**Lavage fluid metabolites four weeks after intratracheal bleomycin in male C57BL/6 mice (negative mode)**

Intratracheal bleomycin causes lung injury followed by fibrosis in mice. By four weeks, the model is in its fibrotic phase and the early inflammation has partly resolved. Cell-free bronchoalveolar lavage fluid from bleomycin-treated and saline-treated male C57BL/6 mice was compared by untargeted reversed-phase LC-MS/MS in negative ion mode.

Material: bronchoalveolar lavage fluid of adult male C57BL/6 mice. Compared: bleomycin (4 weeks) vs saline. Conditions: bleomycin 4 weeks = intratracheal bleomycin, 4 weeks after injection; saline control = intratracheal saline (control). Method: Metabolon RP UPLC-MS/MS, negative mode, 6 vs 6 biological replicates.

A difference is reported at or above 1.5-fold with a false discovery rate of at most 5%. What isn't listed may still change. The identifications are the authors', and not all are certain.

Of 41 compounds compared, 21 were higher and 1 lower in “bleomycin 4 weeks” than in “saline control”.

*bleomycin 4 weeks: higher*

| Molecule | Factor |
| --- | --- |
| Equol sulfate | 10x |
| p-Cresol sulfate | 6.8x |
| Indoxyl sulfate | 6.7x |
| LPE P-16:0 (tentative) | 4.4x |
| MG 16:1 (tentative) | 4.1x |
| Catechol sulfate | 3.2x |
| Phenol sulfate | 2.9x |
| Hippuric acid | 2.9x |
| 2-Aminophenol sulfate | 2.5x |
| LPG 16:0 (tentative) | 2.5x |
| Phenylacetylglycine | 2.4x |
| Linoleic acid | 2.2x |
| LPE 16:0 | 2.2x |
| MG 18:2 | 2x |
| FA 18:3 | 1.9x |
| Arachidonic acid | 1.8x |
| N-Acetylmethionine | 1.8x |
| Hexanoylglycine | 1.7x |
| Methyl glucopyranoside | 1.7x |
| Oleic acid or Vaccenic acid | 1.7x |
| Pseudouridine | 1.6x |

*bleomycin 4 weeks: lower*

| Name | Factor |
| --- | --- |
| Inosine | 2.4x |

Equol sulfate (about 10-fold), p-cresol sulfate and indoxyl sulfate are the largest increases, together with other phenolic sulfates and hippuric acid. Free fatty acids rise about 2-fold and lysophospholipids about 2- to 4-fold, while inosine is lower. Plasma-borne solutes entering damaged airspaces may account for part of these differences.